**Nitisinone versus no treatment: cerebrospinal fluid metabolites in Hgd-knockout mice, negative-ion LC-MS**

Mice lacking homogentisate 1,2-dioxygenase, a model of alkaptonuria, either received nitisinone in drinking water for six days or were left untreated. Nitisinone inhibits 4-hydroxyphenylpyruvate dioxygenase, which lowers homogentisic acid production but raises blood tyrosine. There is concern that this rise could affect the brain. Cerebrospinal fluid was analysed by reversed-phase LC-QTOF-MS in negative mode.

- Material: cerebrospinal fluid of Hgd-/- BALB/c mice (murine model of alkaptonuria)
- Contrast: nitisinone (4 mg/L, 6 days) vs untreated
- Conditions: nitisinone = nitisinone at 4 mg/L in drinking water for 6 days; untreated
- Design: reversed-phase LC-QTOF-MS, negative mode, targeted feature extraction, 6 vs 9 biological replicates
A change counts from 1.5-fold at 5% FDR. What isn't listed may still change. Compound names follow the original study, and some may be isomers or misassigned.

Of 114 compounds compared, 3 were higher and none lower in “nitisinone” than in “untreated”.

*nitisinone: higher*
N-Acetyltyrosine: 250x, q=0.02; 4-Hydroxyphenyllactic acid: 23x, q=9e-12; Tyrosine: 8.2x, q=3e-11.

Nitisinone itself is found in the cerebrospinal fluid of treated mice, showing that the drug reaches this compartment. Tyrosine and its side products, N-acetyltyrosine and 4-hydroxyphenyllactic acid, are raised, consistent with tyrosine backing up behind the blocked enzyme. The drug's very large fold reflects its near-absence from untreated animals.